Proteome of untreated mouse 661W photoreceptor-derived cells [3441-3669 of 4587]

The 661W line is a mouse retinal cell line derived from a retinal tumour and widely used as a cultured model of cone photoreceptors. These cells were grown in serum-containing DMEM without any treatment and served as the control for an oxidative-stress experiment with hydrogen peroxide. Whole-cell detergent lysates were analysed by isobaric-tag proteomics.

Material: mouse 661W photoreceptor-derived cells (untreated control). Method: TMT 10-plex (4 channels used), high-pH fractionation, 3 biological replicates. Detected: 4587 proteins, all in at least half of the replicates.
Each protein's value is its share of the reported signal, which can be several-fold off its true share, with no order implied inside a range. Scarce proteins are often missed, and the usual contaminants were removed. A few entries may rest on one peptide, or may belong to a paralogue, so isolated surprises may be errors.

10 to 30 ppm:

| symbol | accession |
| --- | --- |
| 1700037H04Rik | F8WIU1 |
| Aamp | J3QN89 |
| Abca9 | Q8K449 |
| Abhd12 | Q99LR1 |
| Acot8 | P58137 |
| Acp2 | P24638 |
| Adam17 | Q9Z0F8 |
| Adgre5 | Q9Z0M6 |
| Ago2 | Q8CJG0 |
| Ahcyl2 | Q68FL4 |
| Aida | Q8C4Q6 |
| Alg9 | Q8VDI9 |
| Amot | Q8VHG2 |
| Ankrd46 | Q8BTZ5 |
| Ankrd54 | Q91WK7 |
| Antxr2 | A0A0G2JE26 |
| Apba3 | O88888 |
| Aph1a | Q8BVF7 |
| Arl6ip4 | Q9JM93 |
| Armc1 | Q9D7A8 |
| Aup1 | P70295 |
| B3glct | Q8BHT6 |
| Banf1 | O54962 |
| Bcap29 | Q61334 |
| Bckdhb | Q6P3A8 |
| Bop1 | P97452 |
| Brcc3 | P46737 |
| Bri3bp | Q8BXV2 |
| Camk1d | Q8BW96 |
| Casp2 | P29594 |
| Ccdc134 | Q8C7V8 |
| Ccdc25 | Q78PG9 |
| Cdc5l | Q6A068 |
| Cdk16 | Q04735 |
| Chchd2 | Q9D1L0 |
| Chmp2a | Q9DB34 |
| Cks2 | P56390 |
| Cmbl | Q8R1G2 |
| Cog5 | Q8C0L8 |
| Col1a2 | Q01149 |
| Cox6b1 | P56391 |
| Cpt1c | Q8BGD5 |
| Creld1 | Q91XD7 |
| Cybc1 | Q3TYS2 |
| Cyp1b1 | Q64429 |
| Cyth2 | P63034 |
| Dda1 | Q9D9Z5 |
| Dgat1 | Q9Z2A7 |
| Dip2a | D3Z7D3 |
| Dkc1 | Q9ESX5 |
| Dpf2 | Q61103 |
| Dtd2 | Q8BHA3 |
| Dus3l | A0A0R4IZY9 |
| Ebag9 | Q9D0V7 |
| Edc3 | Q8K2D3 |
| Edem3 | Q2HXL6 |
| Eif2d | Q61211 |
| Elmod2 | Q8BGF6 |
| Enpp5 | Q9EQG7 |
| Ep300 | B2RWS6 |
| Epb41l5 | Q8BGS1 |
| Erbb2 | P70424 |
| Exosc3 | Q7TQK4 |
| Fat1 | A0A1L1SQU7 |
| Fbxl8 | Q8CIG9 |
| Fbxo4 | Q8CHQ0 |
| Fbxw8 | Q8BIA4 |
| Fhip2a | Q8CDM8 |
| Flad1 | Q8R123 |
| Flrt2 | Q8BLU0 |
| Fmc1 | Q9CR13 |
| Fmo1 | P50285 |
| Fxn | O35943 |
| Gchfr | P99025 |
| Gpat3 | Q8C0N2 |
| Gstm7 | Q80W21 |
| H1-1 | P43275 |
| Hacd2 | Q9D3B1 |
| Hdac7 | Q8C2B3 |
| Hid1 | Q8R1F6 |
| Hirip3 | Q8BLH7 |
| Hltf | Q6PCN7 |
| Hook2 | Q7TMK6 |
| Ift140 | E9PY46 |
| Inpp4a | D3Z230 |
| Irs2 | P81122 |
| Itga6 | Q61739 |
| Itga7 | G3X9Q1 |
| Katnal1 | Q8K0T4 |
| Kiaa0513 | Q8R0A7 |
| Kif16b | B1AVY7 |
| Lamtor5 | Q9D1L9 |
| Ldah | Q8BVA5 |
| Ldlrap1 | Q8C142 |
| Lgalsl | Q8VED9 |
| Limd1 | Q9QXD8 |
| Lonp2 | Q9DBN5 |
| Lsm14b | Q8CGC4 |
| Man2c1 | Q91W89 |
| Mapk7 | Q9WVS8 |
| Matr3 | Q8K310 |
| Med1 | Q925J9 |
| Mettl14 | Q3UIK4 |
| Mif4gd | Q3UBZ5 |
| Mitd1 | Q8VDV8 |
| Mras | O08989 |
| Mrfap1 | Q9CQL7 |
| Mrpl13 | Q9D1P0 |
| Mrpl32 | Q9DCI9 |
| Mrpl37 | Q921S7 |
| Mrpl39 | Q9JKF7 |
| Mrpl55 | Q9CZ83 |
| Mrps30 | Q9D0G0 |
| Mrps34 | Q9JIK9 |
| Mtcl2 | E1U8D0 |
| Mycbp2 | Q7TPH6 |
| Nanp | Q9CPT3 |
| Ncapd2 | A0A0R4J0H7 |
| Ncapd3 | Q6ZQK0 |
| Ndufa11 | G5E814 |
| Ndufb1 | P0DN34 |
| Nebl | Q9DC07 |
| Neu1 | O35657 |
| Nfix | P70257 |
| Nfkbia | Q9Z1E3 |
| Nmd3 | Q99L48 |
| Nol3 | Q9D1X0 |
| Ntan1 | Q64311 |
| Nup188 | Q6ZQH8 |
| Nup43 | P59235 |
| Ocrl | Q6NVF0 |
| Otulin | Q3UCV8 |
| P3h2 | Q8CG71 |
| Parg | O88622 |
| Pask | Q8CEE6 |
| Pde4dip | G3X9L9 |
| Pdrg1 | P59048 |
| Phaf1 | Q922R1 |
| Pja1 | O55176 |
| Plcd3 | Q8K2J0 |
| Plscr4 | P58196 |
| Pmm1 | O35621 |
| Polr2j | O08740 |
| Ppp6r2 | Q8R3Q2 |
| Pqbp1 | Q91VJ5 |
| Prkd1 | Q62101 |
| Prmt9 | F8WIU7 |
| Ptpn14 | Q62130 |
| Ptpn2 | Q06180 |
| Pygo2 | Q80V76 |
| Rab11fip1 | E9Q8L9 |
| Rab3ip | Q68EF0 |
| Rabac1 | Q9Z0S9 |
| Rabepk | Q8VCH5 |
| Rapgef6 | Q5NCJ1 |
| Rchy1 | Q9CR50 |
| Retreg3 | Q9CQV4 |
| Rnf126 | Q91YL2 |
| Rnf14 | Q9JI90 |
| S100a1 | P56565 |
| Scaf8 | Q6DID3 |
| Scfd2 | Q8BTY8 |
| Sde2 | Q8K1J5 |
| Senp8 | A0A1L1SRH8 |
| Sh3pxd2a | O89032 |
| Sirt2 | Q8VDQ8 |
| Slc15a4 | Q91W98 |
| Slc25a20 | Q9Z2Z6 |
| Slc25a22 | Q9D6M3 |
| Slc39a10 | Q6P5F6 |
| Slirp | Q9D8T7 |
| Smarce1 | O54941 |
| Smu1 | Q3UKJ7 |
| Smyd3 | Q9CWR2 |
| Snx15 | Q91WE1 |
| Soat1 | Q61263 |
| Spc24 | Q9D083 |
| Specc1 | Q5SXY1 |
| Spryd4 | Q91WK1 |
| Sptlc1 | O35704 |
| Src | P05480 |
| Srp14 | P16254 |
| Srpk1 | O70551 |
| Stag2 | A2AFF6 |
| Stambp | Q9CQ26 |
| Stat5b | P42232 |
| Steap1 | Q9CWR7 |
| Stk25 | Q9Z2W1 |
| Strn4 | P58404 |
| Stx7 | O70439 |
| Supt4h1a | P63271 |
| Tap1 | P21958 |
| Tbc1d24 | Q3UUG6 |
| Tbc1d7 | Q9D0K0 |
| Tenm4 | Q3UHK6 |
| Tfip11 | Q9ERA6 |
| Thtpa | Q8JZL3 |
| Timm8b | P62077 |
| Tmbim6 | Q9D2C7 |
| Tmem41a | Q9D8U2 |
| Trappc12 | Q8K2L8 |
| Trim16 | Q99PP9 |
| Trim59 | Q922Y2 |
| Trip12 | G5E870 |
| Trub1 | Q8C0D0 |
| Tsc1 | Q9EP53 |
| Tsc22d1 | P62500 |
| Tsc22d4 | Q9EQN3 |
| Tsen34 | Q8BMZ5 |
| Tsr3 | Q5HZH2 |
| Ttc39c | Q8VE09 |
| Ttc9c | Q810A3 |
| Tut4 | A2A8R7 |
| Txnrd2 | Q9JLT4 |
| Ubr7 | Q8BU04 |
| Ubtf | P25976 |
| Uhrf1bp1 | B2KF50 |
| Upf2 | A2AT37 |
| Usp16 | Q99LG0 |
| Usp25 | P57080 |
| Vma22 | Q8VE99 |
| Vps28 | Q9D1C8 |
| Vps37c | Q8R105 |
| Vps8 | Q0P5W1 |
| Ybx3 | Q9JKB3 |
| Yme1l1 | O88967 |
| Zdhhc6 | Q9CPV7 |
| Zdhhc7 | Q91WU6 |
| Znrf2 | Q71FD5 |